# Rattus norvegicus Rab13 Ras-related protein Rab-13

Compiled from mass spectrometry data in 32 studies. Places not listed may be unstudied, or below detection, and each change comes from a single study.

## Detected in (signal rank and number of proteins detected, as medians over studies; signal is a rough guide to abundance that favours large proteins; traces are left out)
cardiomyocytes  #980 of 4000 (3 studies, 960 to 2400)
trigeminal ganglion  #1300 of 4800 (1 study)
R28 cells  #1600 of 4200 (1 study)
spermatocytes  #1800 of 4300 (1 study)
nucleus accumbens  #2100 of 5900 (2 studies, 1400 to 2900)
atrial cardiomyocytes  #2000 of 4400 (1 study)
cerebellum molecular layer  #2200 of 5100 (1 study)
spermatids  #2000 of 4200 (1 study)
heart  #2500 of 6500 (2 studies, 1100 to 4000)
glomerulus  #2500 of 6200 (1 study)
NR8383 cells  #2500 of 6000 (1 study)
Sertoli cells  #2200 of 4400 (1 study)
bone marrow mesenchymal stromal cells  #2900 of 7300 (1 study)
oligodendrocyte precursor cells  #2000 of 3400 (1 study)
medial prefrontal cortex  #2500 of 4500 (1 study)
cerebral cortex  #2400 of 3900 (1 study)
primitive heart tube  #3300 of 7100 (1 study)
cerebellar white matter  #2700 of 4900 (1 study)
kidney tubules  #3000 of 5900 (1 study)
heart primordium  #3400 of 7200 (1 study)
frontal cortex  #3300 of 6700 (1 study)
PC12 cells  #2500 of 3600 (1 study)
kidney  #3600 of 7600 (2 studies, 3000 to 4200)
lateral septum  #2600 of 3800 (1 study)
hippocampus  #3500 of 6800 (4 studies, 2500 to 4300)
spinal cord  #3500 of 6200 (3 studies, 1700 to 4500)
neurointermediate lobe of pituitary  #4100 of 7000 (1 study)
cultured neuronal cells  #4200 of 6300 (1 study)

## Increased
NHE6 knockout vs wild type, in hippocampus of young (1.5-month-old) male rats: 1.3-fold (n=7)
NHE6 knockout vs wild type, in hippocampus of 8.5-month-old male rats: 1.4-fold (n=7)

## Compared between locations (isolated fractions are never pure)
testis vs liver, both fresh frozen, in Rattus norvegicus: 6-fold higher (n=4)

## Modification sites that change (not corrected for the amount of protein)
S185 phosphorylation (P35286): DNP vs untreated, in differentiated rat L6 myotubes: quantified only in DNP (n=4)